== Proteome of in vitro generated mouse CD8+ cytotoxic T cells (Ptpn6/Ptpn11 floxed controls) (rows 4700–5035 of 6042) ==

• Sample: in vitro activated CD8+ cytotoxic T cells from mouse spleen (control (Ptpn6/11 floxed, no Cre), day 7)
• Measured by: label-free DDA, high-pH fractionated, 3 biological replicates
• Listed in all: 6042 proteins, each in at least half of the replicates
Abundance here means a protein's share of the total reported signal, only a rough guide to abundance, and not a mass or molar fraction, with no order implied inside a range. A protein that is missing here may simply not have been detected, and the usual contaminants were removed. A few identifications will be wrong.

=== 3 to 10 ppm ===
Protein AAR2 homolog (Aar2) [Q9D2V5]; Lysophosphatidylserine lipase ABHD12 (Abhd12) [Q99LR1]; Actin-related protein 5 (Actr5) [Q80US4]; Acylphosphatase-1 (Acyp1) [P56376]; Adhesion G protein-coupled receptor L2 (Adgrl2) [Q8JZZ7]; Arf-GAP with GTPase, ANK repeat and PH domain-containing protein 3 (Agap3) [Q8VHH5]; A-kinase anchor protein 8-like (Akap8l) [Q9R0L7]; Aldehyde dehydrogenase, mitochondrial (Aldh2) [P47738]; Dolichyl pyrophosphate Glc1Man9GlcNAc2 alpha-1,3-glucosyltransferase (Alg8) [Q6P8H8]; Activating molecule in BECN1-regulated autophagy protein 1 (Ambra1) [A2AH22]; Anoctamin-10 (Ano10) [Q8BH79]; AP-4 complex subunit epsilon-1 (Ap4e1) [Q80V94]; Activating signal cointegrator 1 complex subunit 2 (Ascc2) [Q91WR3]; V-type proton ATPase 116 kDa subunit a 1 (Atp6v0a1) [Q9Z1G4]; Golgi-resident adenosine 3',5'-bisphosphate 3'-phosphatase (Bpnt2) [Q80V26]; Bromodomain-containing protein 9 (Brd9) [Q3UQU0]; Transcription factor IIIB 90 kDa subunit (Brf1) [Q8CFK2]; Breast cancer metastasis-suppressor 1 homolog (Brms1) [Q99N20].
BSD domain-containing protein 1 (Bsdc1) [Q80Y55]; Mitotic checkpoint serine/threonine-protein kinase BUB1 (Bub1) [O08901]; Cullin-associated NEDD8-dissociated protein 2 (Cand2) [Q6ZQ73]; Coiled-coil domain-containing protein 69 (Ccdc69) [Q3TCJ8]; Cyclin-L2 (Ccnl2) [Q9JJA7]; C-C chemokine receptor type 5 (Ccr5) [P51682]; C-C chemokine receptor type 7 (Ccr7) [P47774]; T-cell differentiation antigen CD6 (Cd6) [Q61003]; Cyclin-dependent kinase 4 inhibitor B (Cdkn2b) [P55271]; Centrosomal protein of 41 kDa (Cep41) [Q99NF3]; Chromodomain helicase DNA binding protein 3 (Chd3) [E9Q614]; Chitinase domain-containing protein 1 (Chid1) [Q922Q9]; Charged multivesicular body protein 6 (Chmp6) [P0C0A3]; Charged multivesicular body protein 7 (Chmp7) [Q8R1T1]; Hexosyltransferase (Chpf2) [Q3UU43]; CCR4-NOT transcription complex subunit 4 (Cnot4) [Q8BT14]; COMM domain-containing protein 7 (Commd7) [Q8BG94]; COMM domain-containing protein 8 (Commd8) [Q9CZG3].
Cathepsin S (Ctss) [O70370]; CUE domain-containing protein 2 (Cuedc2) [Q9CXX9]; Pre-mRNA-splicing factor CWC25 homolog (Cwc25) [Q9DBF7]; CYFIP-related Rac1 interactor A (Cyria) [Q8BHZ0]; Cytohesin-interacting protein (Cytip) [Q91VY6]; Aspartate--tRNA ligase, mitochondrial (Dars2) [Q8BIP0]; Desumoylating isopeptidase 1 (Desi1) [Q9CQT7]; Protein diaphanous homolog 2 (Diaph2) [O70566]; 2-(3-amino-3-carboxypropyl)histidine synthase subunit 1 (Dph1) [Q5NCQ5]; Probable fibrosin-1 (Fbrs) [Q8R089]; GDP-D-glucose phosphorylase 1 (Gdpgp1) [Q3TLS3]; GTPase IMAP family member 5 (Gimap5) [Q8BWF2]; Glioma pathogenesis-related protein 1 (Glipr1) [Q9CWG1]; Glutamine synthetase (Glul) [P15105]; Glucocorticoid modulatory element-binding protein 2 (Gmeb2) [P58929]; Glycerol-3-phosphate acyltransferase 4 (Gpat4) [Q8K2C8]; Glycerophosphocholine phosphodiesterase GPCPD1 (Gpcpd1) [Q8C0L9]; General transcription factor 3C polypeptide 2 (Gtf3c2) [Q8BL74].
3-hydroxyanthranilate 3,4-dioxygenase (Haao) [Q78JT3]; Heparan-alpha-glucosaminide N-acetyltransferase (Hgsnat) [Q3UDW8]; Inositol-tetrakisphosphate 1-kinase (Itpk1) [Q8BYN3]; Protein Jade-3 (Jade3) [Q6IE82]; Uncharacterized protein KIAA2013 (Kiaa2013) [Q91X21]; Kinesin light chain 4 (Klc4) [Q9DBS5]; Histone-lysine N-methyltransferase 2A (Kmt2a) [P55200]; Lysine-rich nucleolar protein 1 (Knop1) [Q9Z2Q2]; Lymphoid enhancer-binding factor 1 (Lef1) [P27782]; Leukocyte immunoglobulin-like receptor subfamily B member 4A (Lilrb4a) [Q64281]; Lon protease homolog 2, peroxisomal (Lonp2) [Q9DBN5]; Low-density lipoprotein receptor-related protein 8 (Lrp8) [Q924X6]; Lymphotoxin-alpha (Lta) [P09225]; Mitochondrial assembly of ribosomal large subunit protein 1 (Malsu1) [Q9CWV0]; Guanine nucleotide exchange factor DBS (Mcf2l) [Q64096]; DNA helicase MCM9 (Mcm9) [Q2KHI9]; ER membrane protein complex subunit 5 (Mmgt1) [Q8K273]; Mannose-6-phosphate isomerase (Mpi) [Q924M7].
Myosin phosphatase Rho-interacting protein (Mprip) [P97434]; 5-formyltetrahydrofolate cyclo-ligase (Mthfs) [Q9D110]; NADH-ubiquinone oxidoreductase chain 5 (Mtnd5) [P03921]; N-acylneuraminate-9-phosphatase (Nanp) [Q9CPT3]; NADH dehydrogenase [ubiquinone] 1 alpha subcomplex assembly factor 3 (Ndufaf3) [Q9JKL4]; Adaptin ear-binding coat-associated protein 1 (Necap1) [Q9CR95]; Nuclear envelope integral membrane protein 1 (Nemp1) [Q6ZQE4]; Sialidase-1 (Neu1) [O35657]; Deaminated glutathione amidase (Nit1) [Q8VDK1]; Protein FAN (Nsmaf) [O35242]; Prolyl 3-hydroxylase OGFOD1 (Ogfod1) [Q3U0K8]; Origin recognition complex subunit 5 (Orc5) [Q9WUV0]; OTU domain-containing protein 7B (Otud7b) [B2RUR8]; 3-oxoacyl-[acyl-carrier-protein] synthase, mitochondrial (Oxsm) [Q9D404]; Presenilin-associated rhomboid-like protein, mitochondrial (Parl) [Q5XJY4]; Chronophin (Pdxp) [P60487]; Lysine-specific demethylase PHF2 (Phf2) [Q9WTU0]; Serum paraoxonase/arylesterase 2 (Pon2) [Q62086].
Liprin-alpha-3 (Ppfia3) [P60469]; Protein arginine N-methyltransferase 9 (Prmt9) [Q3U3W5]; Uncharacterized protein KIAA1143 homolog (Q8K039); Glutamyl-tRNA(Gln) amidotransferase subunit A, mitochondrial (Qrsl1) [Q9CZN8]; Queuine tRNA-ribosyltransferase accessory subunit 2 (Qtrt2) [B8ZXI1]; RB1-inducible coiled-coil protein 1 (Rb1cc1) [Q9ESK9]; Ribosomal biogenesis factor (Rbis) [Q0VG62]; Retinoblastoma-like protein 2 (Rbl2) [Q64700]; Reticulophagy regulator 3 (Retreg3) [Q9CQV4]; RILP-like protein 2 (Rilpl2) [Q99LE1]; Ras and Rab interactor 3 (Rin3) [P59729]; Receptor-interacting serine/threonine-protein kinase 2 (Ripk2) [P58801]; E3 ubiquitin-protein ligase RNF14 (Rnf14) [Q9JI90]; E3 ubiquitin-protein ligase RNF25 (Rnf25) [Q9QZR0]; GTP-binding protein RAD (Rrad) [O88667]; Retinoic acid receptor RXR-beta (Rxrb) [P28704]; Sentrin-specific protease 7 (Senp7) [Q8BUH8]; SLAIN motif-containing protein 1 (Slain1) [Q68FF7].
Monocarboxylate transporter 10 (Slc16a10) [Q3U9N9]; Solute carrier family 25 member 32 (Slc25a32) [Q8BMG8]; Proton-coupled zinc antiporter SLC30A5 (Slc30a5) [Q8R4H9]; Zinc transporter ZIP10 (Slc39a10) [Q6P5F6]; Smoothelin (Smtn) [Q921U8]; N-lysine methyltransferase SMYD2 (Smyd2) [Q8R5A0]; Inactive C-alpha-formylglycine-generating enzyme 2 (Sumf2) [Q8BPG6]; Protein TASOR (Tasor) [Q69ZR9]; TBC1 domain family member 10A (Tbc1d10a) [P58802]; TBC1 domain family member 5 (Tbc1d5) [Q80XQ2]; TBC1 domain family member 9B (Tbc1d9b) [Q5SVR0]; Two pore calcium channel protein 1 (Tpcn1) [Q9EQJ0]; TP53-regulated inhibitor of apoptosis 1 (Triap1) [Q9D8Z2]; Zinc finger protein RFP (Trim27) [Q62158]; tRNA (guanine(10)-N(2))-methyltransferase TRMT11 (Trmt11) [Q9CWH5]; Tetraspanin-14 (Tspan14) [Q8QZY6]; Tetratricopeptide repeat domain 13 (Ttc13) [A0A338P6N2]; Tetratricopeptide repeat protein 7A (Ttc7a) [Q8BGB2].
Gamma-tubulin complex component 4 (Tubgcp4) [Q9D4F8]; Ubiquitin-associated domain-containing protein 1 (Ubac1) [Q8VDI7]; Ubiquitin-associated protein 1 (Ubap1) [Q8BH48]; Ubiquitin carboxyl-terminal hydrolase 1 (Usp1) [Q8BJQ2]; Vitamin K epoxide reductase complex subunit 1-like protein 1 (Vkorc1l1) [Q6TEK5]; WD and tetratricopeptide repeats protein 1 (Wdtc1) [Q80ZK9]; YEATS domain-containing protein 2 (Yeats2) [Q3TUF7]; Zinc finger and BTB domain-containing protein 32 (Zbtb32) [Q9JKD9]; Palmitoyltransferase ZDHHC21 (Zdhhc21) [Q9D270]; Zinc finger MYM-type protein 4 (Zmym4) [A2A791]; Zinc finger protein 143 (Znf143) [O70230]; DBIRD complex subunit ZNF326 (Znf326) [O88291].

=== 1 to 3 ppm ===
Alanine--tRNA ligase, mitochondrial (Aars2) [Q14CH7]; sn-1-specific diacylglycerol lipase ABHD11 (Abhd11) [Q8K4F5]; Acetyl-coenzyme A synthetase, cytoplasmic (Acss2) [Q9QXG4]; Adenylate cyclase type 7 (Adcy7) [P51829]; Axin interactor, dorsalization-associated protein (Aida) [Q8C4Q6]; Dol-P-Man:Man(5)GlcNAc(2)-PP-Dol alpha-1,3-mannosyltransferase (Alg3) [Q8K2A8]; Ankyrin repeat domain-containing protein 54 (Ankrd54) [Q91WK7]; AP-5 complex subunit beta-1 (Ap5b1) [Q3TAP4]; AT-rich interactive domain-containing protein 5A (Arid5a) [Q3U108]; ARL14 effector protein (Arl14ep) [Q8BIX3]; Beta-arrestin-1 (Arrb1) [Q8BWG8].
Ankyrin repeat and SOCS box protein 3 (Asb3) [Q9WV72]; Probable phospholipid-transporting ATPase IIB (Atp9b) [P98195]; ATP synthase mitochondrial F1 complex assembly factor 1 (Atpaf1) [Q811I0]; Beta-1,4-galactosyltransferase 1 (B4galt1) [P15535]; BAG family molecular chaperone regulator 3 (Bag3) [Q9JLV1]; BCAS3 microtubule associated cell migration factor (Bcas3) [Q8CCN5]; Bcl-2-like protein 1 (Bcl2l1) [Q64373]; Flavin reductase (NADPH) (Blvrb) [Q923D2]; Fanconi anemia group J protein homolog (Brip1) [Q5SXJ3]; Peregrin (Brpf1) [B2RRD7]; BUD13 homolog (Bud13) [Q8R149].
Caldesmon 1 (Cald1) [Q8VCQ8]; Calmodulin-regulated spectrin-associated protein 1 (Camsap1) [A2AHC3]; E3 ubiquitin-protein ligase Hakai (Cbll1) [Q9JIY2]; Coiled-coil domain-containing protein 102A (Ccdc102a) [Q3TMW1]; Coiled-coil domain-containing protein 97 (Ccdc97) [Q9DBT3]; Cyclin-C (Ccnc) [Q62447]; Cell division cycle-associated protein 3 (Cdca3) [Q99M54]; Sororin (Cdca5) [Q9CPY3]; Centrosomal protein of 170 kDa protein B (Cep170b) [Q80U49]; Centrosomal protein 192 (Cep192) [E9Q4Y4]; Centrosomal protein of 97 kDa (Cep97) [Q9CZ62].
Cofilin-2 (Cfl2) [P45591]; Cytosolic iron-sulfur assembly component 3 (Ciao3) [Q7TMW6]; Protein capicua homolog (Cic) [Q924A2]; Claudin domain-containing protein 1 (Cldnd1) [Q9CQX5]; Nuclear envelope phosphatase-regulatory subunit 1 (Cnep1r1) [Q3UJ81]; COMM domain-containing protein 1 (Commd1) [Q8K4M5]; Cysteine-rich PDZ-binding protein (Cript) [O70333]; Death-associated protein kinase 2 (Dapk2) [Q8VDF3]; m7GpppN-mRNA hydrolase (Dcp2) [Q9CYC6]; Triacylglycerol hydrolase DDHD2 (Ddhd2) [Q80Y98]; Probable ATP-dependent RNA helicase DDX28 (Ddx28) [Q9CWT6].
DENN domain-containing protein 1C (Dennd1c) [Q8CFK6]; Decreased expression in renal and prostate cancer protein (Derpc) [P0CG14]; Probable ATP-dependent RNA helicase DHX35 (Dhx35) [A2ACQ1]; Distal membrane-arm assembly complex protein 1 (Dmac1) [Q9CQ00]; D-aminoacyl-tRNA deacylase 1 (Dtd1) [Q9DD18]; tRNA-dihydrouridine(16/17) synthase [NAD(P)(+)]-like (Dus1l) [Q8C2P3]; Transcription factor E2F3 (E2f3) [O35261]; Receptor-binding cancer antigen expressed on SiSo cells (Ebag9) [Q9D0V7]; Ethylmalonyl-CoA decarboxylase (Echdc1) [Q9D9V3]; DNA excision repair protein ERCC-1 (Ercc1) [P07903]; ETS translocation variant 3 (Etv3) [Q8R4Z4].
Fatty-acid amide hydrolase 1 (Faah) [O08914]; Family with sequence similarity 98, member C (Fam98c) [E9PYD1]; FAST kinase domain-containing protein 2, mitochondrial (Fastkd2) [Q922E6]; F-box only protein 7 (Fbxo7) [Q3U7U3]; Flt3-interacting zinc finger protein 1 (Fiz1) [Q9WTJ4]; Forkhead box protein J3 (Foxj3) [Q8BUR3]; Polypeptide N-acetylgalactosaminyltransferase 6 (Galnt6) [Q8C7U7]; Glutamyl-tRNA(Gln) amidotransferase subunit B, mitochondrial (Gatb) [Q99JT1]; Glycine amidinotransferase, mitochondrial (Gatm) [Q9D964]; ADP-ribosylation factor-binding protein GGA2 (Gga2) [Q6P5E6]; Gametogenetin-binding protein 2 (Ggnbp2) [Q5SV77].
mRNA export factor GLE1 (Gle1) [Q8R322]; Glutaredoxin-2, mitochondrial (Glrx2) [Q923X4]; Maleylacetoacetate isomerase (Gstz1) [Q9WVL0]; Transcription initiation factor IIA subunit 2 (Gtf2a2) [Q80ZM7]; Methyltransferase HEMK2 (Hemk2) [Q6SKR2]; 3-hydroxy-3-methylglutaryl-coenzyme A reductase (Hmgcr) [Q01237]; Protein Hook homolog 1 (Hook1) [Q8BIL5]; Heat shock-related 70 kDa protein 2 (Hspa2) [P17156]; Inhibitor of Bruton tyrosine kinase (Ibtk) [Q6ZPR6]; Interferon gamma (Ifng) [P01580]; Intraflagellar transport protein 27 homolog (Ift27) [Q9D0P8].
Interleukin-4 receptor subunit alpha (Il4r) [P16382]; SOSS complex subunit C (Inip) [Q3TXT3]; Chromatin-remodeling ATPase INO80 (Ino80) [Q6ZPV2]; Iron-sulfur cluster assembly 1 homolog, mitochondrial (Isca1) [Q9D924]; Histone acetyltransferase KAT2A (Kat2a) [Q9JHD2]; Katanin p60 ATPase-containing subunit A1 (Katna1) [Q9WV86]; Lysine-specific demethylase 6A (Kdm6a) [O70546]; 3-ketodihydrosphingosine reductase (Kdsr) [Q6GV12]; Protein KHNYN (Khnyn) [Q80U38]; Natural killer cells antigen CD94 (Klrd1) [O54707]; Laminin subunit gamma-1 (Lamc1) [P02468].
Beta-1,3-N-acetylglucosaminyltransferase lunatic fringe (Lfng) [O09010]; Leucine-rich repeat and calponin homology domain-containing protein 1 (Lrch1) [P62046]; U6 snRNA-associated Sm-like protein LSm1 (Lsm1) [Q8VC85]; Mannosyl-oligosaccharide 1,2-alpha-mannosidase IB (Man1a2) [P39098]; MAP/microtubule affinity-regulating kinase 3 (Mark3/Mark1) [Q03141]; Methionine--tRNA ligase, mitochondrial (Mars2) [Q499X9]; Methylcrotonoyl-CoA carboxylase beta chain, mitochondrial (Mccc2) [Q3ULD5]; Mediator of RNA polymerase II transcription subunit 6 (Med6) [Q921D4]; Mediator of RNA polymerase II transcription subunit 7 (Med7) [Q9CZB6]; Maternal embryonic leucine zipper kinase (Melk) [Q61846]; rRNA N(6)-adenosine-methyltransferase METTL5 (Mettl5) [Q8K1A0].
tRNA N(3)-cytidine methyltransferase METTL6 (Mettl6) [Q8BVH9]; Mitofusin-1 (Mfn1) [Q811U4]; Mitofusin-2 (Mfn2) [Q80U63]; Alpha-1,6-mannosylglycoprotein 6-beta-N-acetylglucosaminyltransferase A (Mgat5) [Q8R4G6]; MICOS complex subunit MIC13 (Micos13) [Q8R404]; Calcium uptake protein 2, mitochondrial (Micu2) [Q8CD10]; Protein Mis18-alpha (Mis18a) [Q9CZJ6]; E3 ubiquitin-protein ligase makorin-2 (Mkrn2) [Q9ERV1]; Myeloid leukemia factor 2 (Mlf2) [Q99KX1]; ATPase MORC2A (Morc2a) [Q69ZX6]; MAGUK p55 subfamily member 7 (Mpp7) [Q8BVD5].
rRNA methyltransferase 3, mitochondrial (Mrm3) [Q5ND52]; Large ribosomal subunit protein mL42 (Mrpl42) [Q9CPV3]; Mdm2-binding protein (Mtbp) [Q8BJS8]; Multivesicular body subunit 12A (Mvb12a) [Q78HU3]; NGFI-A-binding protein 2 (Nab2) [Q61127]; Arylamine N-acetyltransferase 2 (Nat2) [P50295]; Neutrophil cytosol factor 4 (Ncf4) [P97369]; Nuclear receptor coactivator 2 (Ncoa2) [Q61026]; NADH dehydrogenase [ubiquinone] 1 alpha subcomplex assembly factor 4 (Ndufaf4) [Q9D1H6]; Transcriptional repressor NF-X1 (Nfx1) [B1AY10]; Protein Niban 2 (Niban2) [Q8R1F1].
NF-kappa-B-activating protein (Nkap) [Q9D0F4]; Nurim (Nrm) [Q8VC65]; Histone-lysine N-methyltransferase, H3 lysine-36 specific (Nsd1) [O88491]; PAN2-PAN3 deadenylation complex subunit Pan3 (Pan3) [Q640Q5]; 4'-phosphopantetheine phosphatase (Pank4) [Q80YV4]; cGMP-inhibited 3',5'-cyclic phosphodiesterase 3B (Pde3b) [Q61409]; Inactive tyrosine-protein kinase PEAK1 (Peak1) [Q69Z38]; PHD and RING finger domain-containing protein 1 (Phrf1) [A6H619]; Phosphatidylinositol 4-phosphate 3-kinase C2 domain-containing subunit alpha (Pik3c2a) [Q61194]; 1-phosphatidylinositol 4,5-bisphosphate phosphodiesterase beta-2 (Plcb2) [A3KGF7]; Pleckstrin homology domain-containing family F member 1 (Plekhf1) [Q3TB82].
Perilipin-2 (Plin2) [P43883]; DNA-directed RNA polymerase III subunit RPC10 (Polr3k) [Q9CQZ7]; Protein arginine N-methyltransferase 6 (Prmt6) [Q6NZB1]; Proline-rich protein 11 (Prr11) [Q8BHE0]; Protein PRRC2B (Prrc2b) [Q7TPM1]; Phosphatidylinositol 3,4,5-trisphosphate 3-phosphatase and dual-specificity protein phosphatase PTEN (Pten) [O08586]; Receptor-type tyrosine-protein phosphatase eta (Ptprj) [Q64455]; Securin (Pttg1) [Q9CQJ7]; tRNA pseudouridine synthase-like 1 (Pusl1) [A2ADA5]; Cell cycle checkpoint control protein RAD9A (Rad9a) [Q9Z0F6]; CRK SH3-binding GNRP (Rapgef1) [Q91ZZ2].
Ras association (RalGDS/AF-6) and pleckstrin homology domains 1 (Raph1) [F2Z3U3]; Rabenosyn-5 (Rbsn) [Q80Y56]; Ribonuclease H1 (Rnaseh1) [O70338]; 2-5A-dependent ribonuclease (Rnasel) [Q05921]; E3 ubiquitin-protein ligase RNF146 (Rnf146) [Q9CZW6]; Retinitis pigmentosa 9 protein homolog (rp9) [P97762]; RNA polymerase I-specific transcription initiation factor RRN3 (Rrn3) [B2RS91]; Protein RUFY3 (Rufy3) [Q9D394]; AP-4 complex accessory subunit RUSC1 (Rusc1) [Q8BG26]; SAC3 domain-containing protein 1 (Sac3d1) [A6H687]; Store-operated calcium entry-associated regulatory factor (Saraf) [Q8R3Q0].
Spindle assembly abnormal protein 6 homolog (Sass6) [Q80UK7]; Protein scribble homolog (Scrib) [Q80U72]; Splicing regulator SDE2 (Sde2) [Q8K1J5]; Selenoprotein K (Selenok) [Q9JLJ1]; Protein adenylyltransferase SelO, mitochondrial (Selenoo) [Q9DBC0]; SKA complex subunit 1 (Ska1) [Q9CPV1]; Zinc transporter 6 (Slc30a6) [Q8BJM5]; Zinc transporter ZIP6 (Slc39a6) [Q8C145]; Sodium- and chloride-dependent taurine transporter (Slc6a6) [O35316]; Nonsense-mediated mRNA decay factor SMG7 (Smg7) [Q5RJH6]; Nonsense-mediated mRNA decay factor SMG9 (Smg9) [Q9DB90].
Mitochondrial inner membrane m-AAA protease component paraplegin (Spg7) [Q3ULF4]; Sphingosine kinase 2 (Sphk2) [Q9JIA7]; SLIT-ROBO Rho GTPase-activating protein 3 (Srgap3) [Q812A2]; Syntaxin-11 (Stx11) [Q9D3G5]; Transcription factor SPT20 homolog (Supt20h) [Q7TT00]; Nesprin-1 (Syne1) [Q6ZWR6]; Synaptotagmin-like protein 3 (Sytl3) [Q99N48]; Transcriptional adapter 3 (Tada3) [Q8R0L9]; Transcription initiation factor TFIID subunit 12 (Taf12) [Q8VE65]; Transport and Golgi organization protein 6 homolog (Tango6) [Q8C3S2]; Deoxyribonuclease TATDN1 (Tatdn1) [Q6P8M1].
TATA-box-binding protein (Tbp/Tbpl2) [P29037]; Transmembrane and coiled-coil domain-containing protein 6 (Tmco6) [Q8BQX5]; E3 ubiquitin ligase TRAF3IP2 (Traf3ip2) [Q8N7N6]; Trafficking protein particle complex subunit 10 (Trappc10) [Q3TLI0]; Transcription intermediary factor 1-alpha (Trim24) [Q64127]; E3 ubiquitin-protein ligase TRIM34A (Trim34a) [Q99PP6]; tRNA selenocysteine 1-associated protein 1 (Trnau1ap) [Q80VC6]; tRNA-splicing endonuclease subunit Sen34 (Tsen34) [Q8BMZ5]; Gamma-tubulin complex component 6 (Tubgcp6) [G5E8P0]; Vascular endothelial zinc finger 1 (Vezf1) [Q5SXC4]; Vacuolar protein sorting-associated protein 37C (Vps37c) [Q8R105].
Vacuolar protein sorting-associated protein 41 homolog (Vps41) [Q5KU39]; Vacuolar protein sorting-associated protein 72 homolog (Vps72) [Q62481]; WD repeat-containing protein 62 (Wdr62) [Q3U3T8]; WD repeat-containing protein 81 (Wdr81) [Q5ND34]; WD repeat domain phosphoinositide-interacting protein 2 (Wipi2) [Q80W47]; Protein YIF1A (Yif1a) [Q91XB7]; Protein yippee-like 5 (Ypel5) [P62700]; Zinc finger CCCH-type antiviral protein 1-like (Zc3hav1l) [Q8BFR1]; Zinc finger protein ZFPM1 (Zfpm1) [O35615]; Zinc finger MYND domain-containing protein 11 (Zmynd11) [Q8R5C8]; Zinc finger protein 800 (Znf800) [Q0VEE6].